Butyryl-CoA

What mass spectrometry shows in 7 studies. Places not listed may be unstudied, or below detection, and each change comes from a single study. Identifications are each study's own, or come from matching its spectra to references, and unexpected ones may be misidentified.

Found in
- liver (Mus musculus): 2 studies
- liver (Rattus norvegicus): 2 studies
- cultured cells (Escherichia coli): 1 study
- BT-474 cells (Homo sapiens): 1 study
- Hs 578T cells (Homo sapiens): 1 study
- MCF7 cells (Homo sapiens): 1 study
- cecum (Mus musculus): 1 study
- brain (Mus musculus): 1 study
- heart (Mus musculus): 1 study
- heart (Rattus norvegicus): 1 study

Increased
- tributyrin gavage vs mock gavage, both with ampicillin — cecum tissue of 8-week-old female C57BL/6J mice — 110-fold (n=5)

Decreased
- 5 uM TVB-2640 vs untreated — human BT-474 breast cancer cells — 14-fold (n=3)
- 5 uM TVB-3166 vs untreated — human BT-474 breast cancer cells — 16-fold (n=3)
- 1 µM rotenone vs untreated (24 h) — human BT-474 breast cancer cells — 2.3-fold (n=3)
- 2 µM rotenone vs untreated (24 h) — human BT-474 breast cancer cells — 2.2-fold (n=3)
- 5 µM rotenone vs untreated (24 h) — human BT-474 breast cancer cells — 2.2-fold (n=3)
- 20 µM rotenone vs untreated (24 h) — human BT-474 breast cancer cells — 2.5-fold (n=3)
- 40 µM rotenone vs untreated (24 h) — human BT-474 breast cancer cells — 2.4-fold (n=3)
- 40 µM Fasnall vs vehicle — human BT-474 breast cancer cells — 2.3-fold (n=3)
- 50 nM GSK2194069 vs vehicle control — human BT-474 breast cancer cells — 2-fold (n=3)
- 200 nM GSK2194069 vs vehicle control — human BT-474 breast cancer cells — 11-fold (n=3)
- 500 nM GSK2194069 vs vehicle control — human BT-474 breast cancer cells — 19-fold (n=3)
- 40 uM Fasnall vs untreated — human BT-474 breast cancer cells (intracellular metabolites) — 3.9-fold (n=3)
- ampicillin vs vehicle, both with mock gavage — cecum tissue of 8-week-old female C57BL/6J mice — 83-fold (n=5)
- GalNAc-siChREBP vs GalNAc-siCtrl — liver of male obese-prone CD Sprague Dawley rats fed a high-fat/high-sucrose diet — 2-fold (n=4)